## Cycloheximide during 4.5 h anti-CD3 restimulation of Usp30-knockout mouse cytotoxic T lymphocytes

Mouse CD8+ cytotoxic T lymphocytes lacking USP30 were activated in vitro and kept in IL-2, then restimulated through the T cell receptor on plates coated with anti-CD3 for 4.5 hours, with or without cycloheximide. USP30 is a mitochondrial deubiquitinase, and without it these cells lose most of their mitochondria to mitophagy. Cycloheximide stalls translation on cytosolic ribosomes, so the comparison shows which proteins depend on new synthesis during restimulation.

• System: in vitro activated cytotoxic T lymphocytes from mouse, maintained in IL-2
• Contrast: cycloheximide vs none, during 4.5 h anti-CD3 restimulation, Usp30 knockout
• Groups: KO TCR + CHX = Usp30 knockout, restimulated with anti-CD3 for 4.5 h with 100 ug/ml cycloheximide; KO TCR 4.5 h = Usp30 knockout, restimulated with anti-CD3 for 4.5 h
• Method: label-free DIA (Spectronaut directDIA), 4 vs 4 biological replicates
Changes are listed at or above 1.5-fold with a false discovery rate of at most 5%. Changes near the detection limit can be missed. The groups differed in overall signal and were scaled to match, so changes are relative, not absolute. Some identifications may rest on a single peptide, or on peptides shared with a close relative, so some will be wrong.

Of 6663 proteins tested, 6 were higher and 244 lower in “KO TCR + CHX” than in “KO TCR 4.5 h”.

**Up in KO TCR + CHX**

| Gene name | Protein id | Name | Fold change | Replicates agreeing |
| --- | --- | --- | --- | --- |
| Rtn4ip1 | Q924D0 | NAD(P)H oxidoreductase RTN4IP1, mitochondrial | 2.7× | 3/3 |
| Fastkd2 | Q922E6 | FAST kinase domain-containing protein 2, mitochondrial | 2.2× | 3/3 |
| Dtd2 | Q8BHA3 | D-aminoacyl-tRNA deacylase 2 | 1.8× | 4/4 |
| Map3k21 | Q8VDG6 | Mitogen-activated protein kinase kinase kinase 21 | 1.7× | 4/4 |
| Pycr1 | Q922W5 | Pyrroline-5-carboxylate reductase 1, mitochondrial | 1.7× | 4/4 |
| Nf2 | P46662 | Merlin | 1.6× | 4/4 |

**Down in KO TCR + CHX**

| Gene | Accession | Protein | Fold change | Replicates agreeing |
| --- | --- | --- | --- | --- |
| Il10 | P18893 | Interleukin-10 | 14000× | 2/2 |
| Xcl1 | P47993 | Lymphotactin | 150× | 3/3 |
| Ccnd2 | P30280 | G1/S-specific cyclin-D2 | 110× | 2/2 |
| Jarid2 | Q62315 | Protein Jumonji | 100× | 2/2 |
| Egr3 | P43300 | Early growth response protein 3 | 86× | 3/3 |
| Furin | P23188 | Furin | 74× | 3/3 |
| Sema7a | Q9QUR8 | Semaphorin-7A | 58× | 3/3 |
| Ccl1 | P10146 | C-C motif chemokine 1 | 55× | 4/4 |
| Ccl4 | P14097 | C-C motif chemokine 4 | 44× | 4/4 |
| Ifng | P01580 | Interferon gamma | 43× | 4/4 |
| Herpud1 | Q9JJK5 | Homocysteine-responsive endoplasmic reticulum-resident ubiquitin-like domain member 1 protein | 37× | 4/4 |
| Rbis | Q0VG62 | Ribosomal biogenesis factor | 35× | 2/2 |
| Nr4a2 | Q06219 | Nuclear receptor subfamily 4 group A member 2 | 27× | 3/3 |
| Ctla4 | P09793 | Cytotoxic T-lymphocyte protein 4 | 26× | 4/4 |
| Nr4a3 | Q9QZB6 | Nuclear receptor subfamily 4 group A member 3 | 23× | 4/4 |
| Nr4a1 | P12813 | Nuclear receptor subfamily 4 group A member 1 | 23× | 4/4 |
| Ndfip2 | Q91ZP6 | NEDD4 family-interacting protein 2 | 23× | 2/2 |
| Il2rg | P34902 | Cytokine receptor common subunit gamma | 21× | 4/4 |
| Ndfip1 | Q8R0W6 | NEDD4 family-interacting protein 1 | 21× | 3/3 |
| Pim1 | P06803 | Serine/threonine-protein kinase pim-1 | 18× | 4/4 |
| Srxn1 | Q9D975 | Sulfiredoxin-1 | 14× | 4/4 |
| Csf2 | P01587 | Granulocyte-macrophage colony-stimulating factor | 14× | 3/3 |
| Hmgcr | Q01237 | 3-hydroxy-3-methylglutaryl-coenzyme A reductase | 14× | 4/4 |
| Dusp5 | Q1HL35 | Dual specificity protein phosphatase | 14× | 3/3 |
| Rnf149 | Q3U2C5 | E3 ubiquitin-protein ligase RNF149 | 13× | 3/3 |
| Zfp36l1 | P23950 | mRNA decay activator protein ZFP36L1 | 12× | 3/3 |
| Mcl1 | P97287 | Induced myeloid leukemia cell differentiation protein Mcl-1 homolog | 11× | 4/4 |
| Noa1 | Q9JJG9 | Nitric oxide-associated protein 1 | 10× | 4/4 |
| Spin4 | Q8K1L2 | Spindlin-4 | 9.9× | 3/3 |
| Pclaf | Q9CQX4 | PCNA-associated factor | 8.8× | 4/4 |
| Cyba | Q61462 | Cytochrome b-245 light chain | 8.6× | 4/4 |
| Atp6ap1 | Q9R1Q9 | V-type proton ATPase subunit S1 | 8.5× | 4/4 |
| Adam8 | Q05910 | Disintegrin and metalloproteinase domain-containing protein 8 | 8.1× | 4/4 |
| Irf8 | P23611 | Interferon regulatory factor 8 | 8.1× | 4/4 |
| Lta | P09225 | Lymphotoxin-alpha | 8× | 4/4 |
| Fdx2 | Q9CPW2 | Ferredoxin-2, mitochondrial | 7.8× | 4/4 |
| Spp1 | P10923 | Osteopontin | 7× | 4/4 |
| Nfkbia | Q9Z1E3 | NF-kappa-B inhibitor alpha | 6× | 4/4 |
| Dnaaf2 | Q8BPI1 | Protein kintoun | 6× | 4/4 |
| Gem | P55041 | GTP-binding protein GEM | 5× | 4/4 |
| Odc1 | P00860 | Ornithine decarboxylase | 5× | 2/2 |
| Rlim | Q9WTV7 | E3 ubiquitin-protein ligase RLIM | 5× | 4/4 |
| Tnfrsf9 | P20334 | Tumor necrosis factor receptor superfamily member 9 | 4.9× | 4/4 |
| Gata3 | P23772 | Trans-acting T-cell-specific transcription factor GATA-3 | 4.8× | 4/4 |
| Cdca7 | Q9D0M2 | Cell division cycle-associated protein 7 | 4.7× | 4/4 |
| Pdcd1 | Q02242 | Programmed cell death protein 1 | 4.7× | 4/4 |
| Tagap | B2RWW0 | T-cell activation Rho GTPase-activating protein | 4.5× | 3/3 |
| Zfand5 | O88878 | AN1-type zinc finger protein 5 | 4.4× | 4/4 |
| Hmox1 | P14901 | Heme oxygenase 1 | 4.3× | 4/4 |
| Itk | Q03526 | Tyrosine-protein kinase ITK/TSK | 4.3× | 4/4 |
| Lif | P09056 | Leukemia inhibitory factor | 4.3× | 4/4 |
| Junb | P09450 | Transcription factor JunB | 4.1× | 4/4 |
| Cdkn1a | P39689 | Cyclin-dependent kinase inhibitor 1 | 3.8× | 4/4 |
| Ccnd3 | P30282 | G1/S-specific cyclin-D3 | 3.7× | 4/4 |
| Akirin2 | B1AXD8 | Akirin-2 | 3.7× | 2/2 |
| Fem1b | Q9Z2G0 | Protein fem-1 homolog B | 3.6× | 4/4 |
| Kdm6b | Q5NCY0 | Lysine-specific demethylase 6B | 3.6× | 4/4 |
| Gatc | Q8CBY0 | Glutamyl-tRNA(Gln) amidotransferase subunit C, mitochondrial | 3.6× | 3/3 |
| Slc25a40 | Q8BGP6 | Mitochondrial glutathione transporter SLC25A40 | 3.5× | 4/4 |
| Cox5b | P19536 | Cytochrome c oxidase subunit 5B, mitochondrial | 3.5× | 4/4 |
| Maff | O54791 | Transcription factor MafF | 3.5× | 2/2 |
| Ulbp1 | D2CKI9 | UL16 binding protein 1 | 3.4× | 4/4 |
| Cyp11a1 | Q9QZ82 | Cholesterol side-chain cleavage enzyme, mitochondrial | 3.4× | 3/3 |
| Trim35 | Q8C006 | E3 ubiquitin-protein ligase TRIM35 | 3.4× | 4/4 |
| Nek6 | Q9ES70 | Serine/threonine-protein kinase Nek6 | 3.3× | 4/4 |
| Fbxw8 | Q8BIA4 | F-box/WD repeat-containing protein 8 | 3.3× | 4/4 |
| Cytip | Q91VY6 | Cytohesin-interacting protein | 3.2× | 4/4 |
| Prelid1 | Q8R107 | PRELI domain-containing protein 1, mitochondrial | 3.1× | 2/2 |
| Ppp1r16b | Q8VHQ3 | Protein phosphatase 1 regulatory inhibitor subunit 16B | 3.1× | 4/4 |
| Ube2s | Q921J4 | Ubiquitin-conjugating enzyme E2 S | 3× | 4/4 |
| Tagap1 | P0CAX8 | T-cell activation GTPase-activating protein 1 | 3× | 3/3 |
| Q99KU6 | Q99KU6 | Bombesin receptor-activated protein C6orf89 homolog | 3× | 2/2 |
| Mcat | Q8R3F5 | Malonyl-CoA-acyl carrier protein transacylase, mitochondrial | 3× | 4/4 |
| Atf3 | Q60765 | Cyclic AMP-dependent transcription factor ATF-3 | 2.9× | 4/4 |
| Sinhcaf | Q8C8M1 | SIN3-HDAC complex-associated factor | 2.9× | 4/4 |
| Nab2 | Q61127 | NGFI-A-binding protein 2 | 2.9× | 4/4 |
| Cish | Q62225 | Cytokine-inducible SH2-containing protein | 2.7× | 4/4 |
| Havcr2 | Q8VIM0 | Hepatitis A virus cellular receptor 2 homolog | 2.7× | 4/4 |
| Rrn3 | B2RS91 | RNA polymerase I-specific transcription initiation factor RRN3 | 2.6× | 4/4 |
| Cdkn2d | Q60773 | Cyclin-dependent kinase 4 inhibitor D | 2.6× | 4/4 |
| Nab1 | Q61122 | NGFI-A-binding protein 1 | 2.5× | 4/4 |
| Bhlhe40 | O35185 | Class E basic helix-loop-helix protein 40 | 2.5× | 4/4 |
| Znrf1 | Q91V17 | E3 ubiquitin-protein ligase ZNRF1 | 2.4× | 3/3 |
| E2f3 | O35261 | Transcription factor E2F3 | 2.4× | 4/4 |
| Mrfap1 | Q9CQL7 | MORF4 family-associated protein 1 | 2.4× | 4/4 |
| Crabp2 | P22935 | Cellular retinoic acid-binding protein 2 | 2.4× | 4/4 |
| Tnfaip3 | Q60769 | Tumor necrosis factor alpha-induced protein 3 | 2.4× | 4/4 |
| Coq4 | Q8BGB8 | Ubiquinone biosynthesis protein COQ4 homolog, mitochondrial | 2.3× | 3/3 |
| Plxdc2 | Q9DC11 | Plexin domain-containing protein 2 | 2.3× | 4/4 |
| Usp1 | Q8BJQ2 | Ubiquitin carboxyl-terminal hydrolase 1 | 2.3× | 4/4 |
| Eomes | O54839 | Eomesodermin homolog | 2.3× | 4/4 |
| Slamf7 | Q8BHK6 | SLAM family member 7 | 2.3× | 4/4 |
| Rtf2 | Q99K95 | Replication termination factor 2 | 2.3× | 4/4 |
| Ndufs8 | Q8K3J1 | NADH dehydrogenase [ubiquinone] iron-sulfur protein 8, mitochondrial | 2.3× | 4/4 |
| Serinc1 | Q9QZI8 | Serine incorporator 1 | 2.3× | 4/4 |
| Itga3 | Q62470 | Integrin alpha-3 | 2.3× | 4/4 |
| Itm2b | O89051 | Integral membrane protein 2B | 2.3× | 4/4 |
| Fosl2 | P47930 | Fos-related antigen 2 | 2.3× | 4/4 |
| Mrpl22 | Q8BU88 | Large ribosomal subunit protein uL22m | 2.2× | 4/4 |
| Dhdds | Q99KU1 | Dehydrodolichyl diphosphate synthase complex subunit Dhdds | 2.2× | 3/3 |
| Dusp11 | Q6NXK5 | RNA/RNP complex-1-interacting phosphatase | 2.2× | 4/4 |
| Timm23 | Q9WTQ8 | Mitochondrial import inner membrane translocase subunit Tim23 | 2.2× | 4/4 |
| Gse1 | Q3U3C9 | Genetic suppressor element 1 | 2.2× | 4/4 |
| Fbxl6 | Q9QXW0 | F-box/LRR-repeat protein 6 | 2.2× | 4/4 |
| Hspa13 | Q8BM72 | Heat shock 70 kDa protein 13 | 2.2× | 4/4 |
| Tnfrsf4 | P47741 | Tumor necrosis factor receptor superfamily member 4 | 2.2× | 4/4 |
| Ndufa5 | Q9CPP6 | NADH dehydrogenase [ubiquinone] 1 alpha subcomplex subunit 5 | 2.2× | 4/4 |
| Traf1 | P39428 | TNF receptor-associated factor 1 | 2.2× | 4/4 |
| Sdcbp | O08992 | Syntenin-1 | 2.2× | 4/4 |
| Kctd10 | Q922M3 | BTB/POZ domain-containing adapter for CUL3-mediated RhoA degradation protein 3 | 2.2× | 4/4 |
| Eif1 | P48024 | Eukaryotic translation initiation factor 1 | 2.2× | 4/4 |
| Mrpl15 | Q9CPR5 | Large ribosomal subunit protein uL15m | 2.2× | 4/4 |
| Mrpl32 | Q9DCI9 | Large ribosomal subunit protein bL32m | 2.2× | 4/4 |
| Sesn2 | P58043 | Sestrin-2 | 2.1× | 4/4 |
| Ndufa8 | Q9DCJ5 | NADH dehydrogenase [ubiquinone] 1 alpha subcomplex subunit 8 | 2.1× | 4/4 |
| Rnf115 | Q9D0C1 | E3 ubiquitin-protein ligase RNF115 | 2.1× | 4/4 |
| Prf1 | P10820 | Perforin-1 | 2.1× | 4/4 |
| Gfi1b/Gfi1 | O70237 | Zinc finger protein Gfi-1b | 2.1× | 4/4 |
| Notch1 | Q01705 | Neurogenic locus notch homolog protein 1 | 2.1× | 4/4 |
| Ubl3 | Q9Z2M6 | Ubiquitin-like protein 3 | 2.1× | 4/4 |
| Marchf6 | Q6ZQ89 | E3 ubiquitin-protein ligase MARCHF6 | 2.1× | 4/4 |
| Txn2 | P97493 | Thioredoxin, mitochondrial | 2.1× | 4/4 |
| Eif1b | Q9CXU9 | Eukaryotic translation initiation factor 1b | 2.1× | 4/4 |
| Gnl3l | Q6PGG6 | Guanine nucleotide-binding protein-like 3-like protein | 2.1× | 4/4 |
| Il2 | P04351 | Interleukin-2 | 2× | 3/3 |
| Dtl | Q3TLR7 | Denticleless protein homolog | 2× | 3/3 |
| Trim30a | P15533 | Tripartite motif-containing protein 30A | 2× | 4/4 |
| Mrpl23 | O35972 | Large ribosomal subunit protein uL23m | 2× | 4/4 |
| Marchf5 | Q3KNM2 | E3 ubiquitin-protein ligase MARCHF5 | 2× | 4/4 |
| Map1lc3b | Q9CQV6 | Microtubule-associated protein 1 light chain 3 beta | 2× | 4/4 |
| Fbxo28 | Q8BIG4 | F-box only protein 28 | 2× | 4/4 |
| Jak1 | P52332 | Tyrosine-protein kinase JAK1 | 2× | 4/4 |
| Sfr1 | Q8BP27 | Swi5-dependent recombination DNA repair protein 1 homolog | 2× | 4/4 |
| Mafk | Q61827 | Transcription factor MafK | 2× | 4/4 |
| Armc5 | Q5EBP3 | Armadillo repeat-containing protein 5 | 2× | 4/4 |
| Fundc2 | Q9D6K8 | FUN14 domain-containing protein 2 | 2× | 4/4 |
| Cd37 | Q61470 | Leukocyte antigen CD37 | 2× | 4/4 |
| Klrd1 | O54707 | Natural killer cells antigen CD94 | 2× | 4/4 |
| Dnajc15 | Q78YY6 | DnaJ homolog subfamily C member 15 | 2× | 4/4 |
| Mmadhc | Q99LS1 | Cobalamin trafficking protein CblD | 2× | 4/4 |
| Mrpl49 | Q9CQ40 | Large ribosomal subunit protein mL49 | 2× | 4/4 |
| Ets1 | P27577 | Protein C-ets-1 | 2× | 4/4 |
| Mrps18b | Q99N84 | Small ribosomal subunit protein mS40 | 2× | 4/4 |
| B2m | P01887 | Beta-2-microglobulin | 1.9× | 4/4 |
| Mlf2 | Q99KX1 | Myeloid leukemia factor 2 | 1.9× | 4/4 |
| Fbxw11 | Q5SRY7 | F-box/WD repeat-containing protein 11 | 1.9× | 4/4 |
| Polr3b | P59470 | DNA-directed RNA polymerase III subunit RPC2 | 1.9× | 4/4 |
| Eurl | Q9D7G4 | Protein EURL homolog | 1.9× | 4/4 |
| Rrad | O88667 | GTP-binding protein RAD | 1.9× | 4/4 |
| Cript | O70333 | Cysteine-rich PDZ-binding protein | 1.9× | 4/4 |
| Tbx21 | Q9JKD8 | T-box transcription factor TBX21 | 1.9× | 4/4 |
| Ubl5 | Q9EPV8 | Ubiquitin-like protein 5 | 1.9× | 4/4 |
| H2-T23 | P06339 | H-2 class I histocompatibility antigen, D-37 alpha chain | 1.9× | 4/4 |
| Ly6e | Q64253 | Lymphocyte antigen 6E | 1.9× | 4/4 |
| Dhx32 | Q8BZS9 | Putative pre-mRNA-splicing factor ATP-dependent RNA helicase DHX32 | 1.9× | 4/4 |
| Irs2 | P81122 | Insulin receptor substrate 2 | 1.9× | 3/3 |
| Cebpb | P28033 | CCAAT/enhancer-binding protein beta | 1.8× | 4/4 |
| Chchd2 | Q9D1L0 | Coiled-coil-helix-coiled-coil-helix domain-containing protein 2 | 1.8× | 4/4 |
| Cdc20 | Q9JJ66 | Cell division cycle protein 20 homolog | 1.8× | 4/4 |
| Mrpl50 | Q8VDT9 | Large ribosomal subunit protein mL50 | 1.8× | 4/4 |
| Ube2c | Q9D1C1 | Ubiquitin-conjugating enzyme E2 C | 1.8× | 4/4 |
| Nfs1 | Q9Z1J3 | Cysteine desulfurase | 1.8× | 4/4 |
| Tut1 | Q8R3F9 | Speckle targeted PIP5K1A-regulated poly(A) polymerase | 1.8× | 4/4 |
| Ctsw | P56203 | Cathepsin W | 1.8× | 4/4 |
| Sorl1 | O88307 | Sortilin-related receptor | 1.8× | 4/4 |
| Zbtb33 | Q8BN78 | Transcriptional regulator Kaiso | 1.8× | 4/4 |
| Txndc9 | Q9CQ79 | Thioredoxin domain-containing protein 9 | 1.8× | 4/4 |
| Bag3 | Q9JLV1 | BAG family molecular chaperone regulator 3 | 1.8× | 4/4 |
| Epsti1 | Q8VDI1 | Epithelial-stromal interaction protein 1 | 1.8× | 4/4 |
| Rel | P15307 | Proto-oncogene c-Rel | 1.8× | 4/4 |
| D8Ertd738e | Q8R1F0 | Leydig cell tumor 10 kDa protein homolog | 1.8× | 4/4 |
| Etnk1 | Q9D4V0 | Ethanolamine kinase 1 | 1.8× | 4/4 |
| P10404 | P10404 | MLV-related proviral Env polyprotein | 1.8× | 4/4 |
| Mrps28 | Q9CY16 | Small ribosomal subunit protein bS1m | 1.7× | 4/4 |
| Tor1aip2 | Q9ER81 | Torsin-1A-interacting protein 2, isoform IFRG15 | 1.7× | 4/4 |
| Akap11 | E9Q777 | A kinase anchor protein 11 | 1.7× | 4/4 |
| Rgs1 | Q9JL25 | Regulator of G-protein signaling 1 | 1.7× | 4/4 |
| Selenok | Q9JLJ1 | Selenoprotein K | 1.7× | 4/4 |
| Pdp2 | Q504M2 | [Pyruvate dehydrogenase [acetyl-transferring]]-phosphatase 2, mitochondrial | 1.7× | 4/4 |
| Cd3d | P04235 | T-cell surface glycoprotein CD3 delta chain | 1.7× | 4/4 |
| Cdk17 | Q8K0D0 | Cyclin-dependent kinase 17 | 1.7× | 4/4 |
| Ndufs7 | Q9DC70 | NADH dehydrogenase [ubiquinone] iron-sulfur protein 7, mitochondrial | 1.7× | 4/4 |
| Morf4l1 | P60762 | Mortality factor 4-like protein 1 | 1.7× | 4/4 |
| Selenos | Q9BCZ4 | Selenoprotein S | 1.7× | 4/4 |
| Orc6 | Q9WUJ8 | Origin recognition complex subunit 6 | 1.7× | 4/4 |
| Cmc1 | Q9CPZ8 | COX assembly mitochondrial protein homolog | 1.7× | 4/4 |
| Fbxo38 | Q8BMI0 | F-box only protein 38 | 1.7× | 4/4 |
| Aebp2 | Q9Z248 | Zinc finger protein AEBP2 | 1.7× | 4/4 |
| Dnmt3a | O88508 | DNA (cytosine-5)-methyltransferase 3A | 1.7× | 4/4 |
| Zbtb21 | E9Q3R9 | Zinc finger and BTB domain containing 21 | 1.7× | 4/4 |
| Edrf1 | Q6GQV7 | Erythroid differentiation-related factor 1 | 1.6× | 4/4 |
| Nfkbib | Q60778 | NF-kappa-B inhibitor beta | 1.6× | 4/4 |
| Klf16 | P58334 | Krueppel-like factor 16 | 1.6× | 4/4 |
| Ecd | Q9CS74 | Protein ecdysoneless homolog | 1.6× | 4/4 |
| Evi2a | P20934 | Protein EVI2A | 1.6× | 4/4 |
| Rhoq | Q8R527 | Rho-related GTP-binding protein RhoQ | 1.6× | 4/4 |
| Glrx5 | Q80Y14 | Glutaredoxin-related protein 5, mitochondrial | 1.6× | 4/4 |
| Ndufa10 | Q99LC3 | NADH dehydrogenase [ubiquinone] 1 alpha subcomplex subunit 10, mitochondrial | 1.6× | 4/4 |
| Trappc6a | Q78XR0 | Trafficking protein particle complex subunit 6A | 1.6× | 4/4 |
| Bst2 | Q8R2Q8 | Bone marrow stromal antigen 2 | 1.6× | 4/4 |
| Pdcd4 | Q61823 | Programmed cell death protein 4 | 1.6× | 4/4 |
| Elmo2 | Q8BHL5 | Engulfment and cell motility protein 2 | 1.6× | 4/4 |
| Paat | Q9D2Q3 | ATPase PAAT | 1.6× | 4/4 |
| Itgav | P43406 | Integrin alpha-V | 1.6× | 4/4 |
| Ndufa6 | Q9CQZ5 | NADH dehydrogenase [ubiquinone] 1 alpha subcomplex subunit 6 | 1.6× | 4/4 |
| Grap | Q9CX99 | GRB2-related adapter protein | 1.6× | 4/4 |
| Larp4 | Q8BWW4 | La-related protein 4 | 1.6× | 4/4 |
| Prkx | Q922R0 | cAMP-dependent protein kinase catalytic subunit PRKX | 1.6× | 3/3 |
| Spty2d1 | Q68FG3 | Protein SPT2 homolog | 1.6× | 4/4 |
| Plek | Q9JHK5 | Pleckstrin | 1.6× | 4/4 |
| Cd69 | P37217 | Early activation antigen CD69 | 1.6× | 4/4 |
| Mafg | O54790 | Transcription factor MafG | 1.6× | 4/4 |
| Nfil3 | O08750 | Nuclear factor interleukin-3-regulated protein | 1.6× | 4/4 |
| Tdg | P56581 | G/T mismatch-specific thymine DNA glycosylase | 1.6× | 4/4 |
| Amfr | Q9R049 | E3 ubiquitin-protein ligase AMFR | 1.6× | 4/4 |
| Asf1b | Q9DAP7 | Histone chaperone ASF1B | 1.6× | 4/4 |
| Ndufa11 | Q9D8B4 | NADH dehydrogenase [ubiquinone] 1 alpha subcomplex subunit 11 | 1.6× | 4/4 |
| Ankrd46 | Q8BTZ5 | Ankyrin repeat domain-containing protein 46 | 1.6× | 4/4 |
| Rbm45 | Q8BHN5 | RNA-binding protein 45 | 1.6× | 4/4 |
| Dap3 | Q9ER88 | Small ribosomal subunit protein mS29 | 1.6× | 4/4 |
| Jak3 | Q62137 | Tyrosine-protein kinase JAK3 | 1.6× | 4/4 |
| Mrps6 | P58064 | Small ribosomal subunit protein bS6m | 1.5× | 4/4 |
| Uqcrb | Q9D855 | Cytochrome b-c1 complex subunit 7 | 1.5× | 4/4 |
| Cdc45 | Q9Z1X9 | Cell division control protein 45 homolog | 1.5× | 4/4 |
| Sqle | P52019 | Squalene monooxygenase | 1.5× | 4/4 |
| Nde1 | Q9CZA6 | Nuclear distribution protein nudE homolog 1 | 1.5× | 4/4 |
| Kpna2 | P52293 | Importin subunit alpha-1 | 1.5× | 4/4 |
| Ankrd52 | Q8BTI7 | Serine/threonine-protein phosphatase 6 regulatory ankyrin repeat subunit C | 1.5× | 4/4 |
| Fbrs | Q8R089 | Probable fibrosin-1 | 1.5× | 4/4 |
| Pam16 | Q9CQV1 | Mitochondrial import inner membrane translocase subunit TIM16 | 1.5× | 4/4 |
| Mtarc2 | Q922Q1 | Mitochondrial amidoxime reducing component 2 | 1.5× | 4/4 |

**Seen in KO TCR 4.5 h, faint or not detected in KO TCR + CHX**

| Gene name | Accession | Protein | Replicates detected |
| --- | --- | --- | --- |
| Egr2 | P08152 | E3 SUMO-protein ligase EGR2 | 4/4 |
| Egr1 | P08046 | Early growth response protein 1 | 4/4 |
| Phlda1 | Q62392 | Pleckstrin homology-like domain family A member 1 | 4/4 |
| Lamc1 | P02468 | Laminin subunit gamma-1 | 4/4 |
| Il12rb2 | P97378 | Interleukin-12 receptor subunit beta-2 | 4/4 |
| Rsrp1 | Q3UC65 | Arginine/serine-rich protein 1 | 4/4 |
| Bcl2a1 | Q07440 | Bcl-2-related protein A1 | 4/4 |
| Chst11 | Q9JME2 | Carbohydrate sulfotransferase 11 | 4/4 |
| Srebf2 | Q3U1N2 | Sterol regulatory element-binding protein 2 | 4/4 |
| Tnfsf9 | P41274 | Tumor necrosis factor ligand superfamily member 9 | 4/4 |
| Ddit4 | Q9D3F7 | DNA damage-inducible transcript 4 protein | 4/4 |
| Ptprs | B0V2N1 | Receptor-type tyrosine-protein phosphatase S | 4/4 |
| Spint2 | Q9WU03 | Kunitz-type protease inhibitor 2 | 4/4 |

The proteins that fall are mostly ones made in response to T cell receptor signalling: cytokines and chemokines (interferon gamma, IL-10, GM-CSF, CCL1, CCL4, lymphotactin), the immediate-early transcription factors NR4A1-3 and EGR1-3, and CTLA-4 and 4-1BB ligand. Short-lived proteins such as MCL1, PIM1 and cyclin D2 also drop, because blocking synthesis removes them even without induction. The very large folds come from proteins that are barely detectable in treated cells, so they are imprecise.